Tysnd1 Peroxisomal leader peptide-processing protease, Mus musculus

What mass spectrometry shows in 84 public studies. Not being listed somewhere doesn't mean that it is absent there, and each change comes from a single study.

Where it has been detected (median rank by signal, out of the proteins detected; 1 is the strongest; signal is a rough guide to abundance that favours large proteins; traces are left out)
* liver	rank 2800 of 5700 (48 studies, middle half 2300 to 3300)
* hepatocytes	rank 3200 of 7100 (2 studies, 3100 to 3300)
* kidney	rank 3000 of 6000 (11 studies, middle half 2500 to 3500)
* BV-2 cells	rank 3300 of 7100 (2 studies, 2900 to 3600)
* liver-recruited macrophages	rank 2700 of 4600 (1 study)
* kidney tubules	rank 3300 of 6100 (2 studies, 2500 to 4100)
* brown adipose tissue	rank 4400 of 7900 (1 study)
* blood progenitor cells	rank 5000 of 8300 (1 study)
* embryonic fibroblasts	rank 4800 of 7600 (2 studies, 3900 to 5700)
* podocytes	rank 4800 of 7400 (1 study)
* intestinal epithelial cells	rank 4800 of 7300 (1 study)
* B16-F10 cells	rank 4900 of 7400 (1 study)
* IMG microglial cells	rank 5300 of 7700 (2 studies, 5000 to 5500)
* gonadal white adipocytes	rank 5200 of 7600 (1 study)
* testis	rank 5500 of 8400 (1 study)
* subcutaneous adipose tissue	rank 5600 of 8700 (1 study)
* brain	rank 6300 of 11000 (1 study)
* visceral adipose tissue	rank 5900 of 8700 (1 study)

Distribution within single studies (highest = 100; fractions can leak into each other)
* liver mitochondria 100, kidney mitochondria 64, brown adipose tissue mitochondria 5, heart mitochondria 5
* kidney 100, liver 96, brain 32

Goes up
* primary B cells from mouse lymph nodes; activated vs naive: 9.7-fold (n=3)
* CD19+ B cells sorted from lymph nodes of adult C57BL/6 mice; LPS and IL-4 (24 h) vs naive: 6.8-fold (n=3)
* cytoplasmic fraction of bone marrow cells from INR leukemic mice co-cultured with bone marrow endothelial cells; Compound 27 Elovl1 inhibitor (5 days) vs vehicle: 1.7-fold (n=3)
* primary CD4+ T cells from mice transduced with an empty vector; CD3/CD28 activation for 24 h vs non-stimulated, empty vector: 1.6-fold (n=4)
* primary CD4+ T cells from mice transduced with an empty vector; CD3/CD28 activation for 48 h vs non-stimulated, empty vector: 1.8-fold (n=4)
* CD8+ T cells from wild-type mice; CD3/CD28 stimulation for 48 h vs not stimulated, Foxk1 knockout: 2.7-fold (n=4)
* EpCAM+ colonic epithelial cells sorted from distal colon of C57BL/6 mice; wild-type C. rodentium-attached cells (6 dpi) vs uninfected: 1.3-fold (n=3)
* EpCAM+ colonic epithelial cells sorted from distal colon of C57BL/6 mice; CRM12 C. rodentium-attached cells (6 dpi) vs uninfected: 1.4-fold (n=3)
* mouse embryonic fibroblasts and early iPSC colonies during reprogramming with Yamanaka factors; CYLD-deficient vs wild-type, day 4 of reprogramming: 1.9-fold (n=3)
* kidney of C57BL/6J mice; 4 weeks vs 1 week of age: 1.8-fold (n=10)
* liver of female Lal-/- (lysosomal acid lipase-deficient) mice; lanifibranor (30 mg/kg, 21 days) vs vehicle: 2.5-fold (n=4)
* oocytes isolated from mouse ovaries; postnatal day 21 vs day 15: 1.9-fold (n=6)
* subcutaneous white adipose tissue of male C57BL/6J mice; cold (5 °C) vs thermoneutral (30 °C), 3 weeks: 1.9-fold (n=5)

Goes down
* splenic follicular B cells from mice, sorted and activated in culture with anti-IgM and IL-4 for 24 h; Myc knockout vs control: 1.8-fold (n=3)
* primary B cells from mouse lymph nodes, activated in culture; rapamycin vs no rapamycin, both with anti-IgM + anti-CD40 + IL-4: 3-fold (n=3)
* mouse embryonic fibroblasts with wild-type eIF2α (S/S); 200 nM halofuginone (5 h) vs untreated, in eIF2α S/S cells: 1.4-fold (n=2)
* mouse embryonic fibroblasts with non-phosphorylatable eIF2α (S51A, A/A); 200 nM halofuginone (5 h) vs untreated, in eIF2α A/A cells: 1.6-fold (n=2)
* kidney of adult mice; unilateral ureteral obstruction vs sham operation: quantified only in Sham (n=5)
* mitochondria isolated from liver of adult C3H/HeJ mice; DEN-induced tumor vs saline-treated liver: 2.2-fold (n=8)
* livers of adult female mice after 24 h fasting; hepatocyte Tsc1 knockout with RagA GTP vs wild type: 1.5-fold (n=4)

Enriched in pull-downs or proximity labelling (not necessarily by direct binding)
* anti-FLAG pull-downs from cultured mouse primary neurons; FLAG-Egr1-uORF pull-down vs NIF control pull-down, with 1 h cLTP: quantified only in uORF cLTP (n=3)

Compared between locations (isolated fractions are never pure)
* Mus musculus mitochondria; kidney vs liver: 1.5-fold lower (n=5)
* Mus musculus; kidney vs brain: 3.1-fold higher (n=2)
* Mus musculus nuclear extract; kidney vs liver, ZT4: 1.7-fold lower (n=3)
* Mus musculus mitochondria; liver vs heart: 21-fold higher (n=5)
* hepatocytes sorted by CD73 and E-cadherin from mouse liver; lobule layer 8 vs lobule layer 1: 2-fold lower (n=5)
* Mus musculus; liver vs brain: 2.9-fold higher (n=2)
* Mus musculus nuclear extract; lung vs liver, ZT7: 12-fold lower (n=3)
* Mus musculus nuclear extract; lung vs liver, ZT10: 7.7-fold lower (n=3)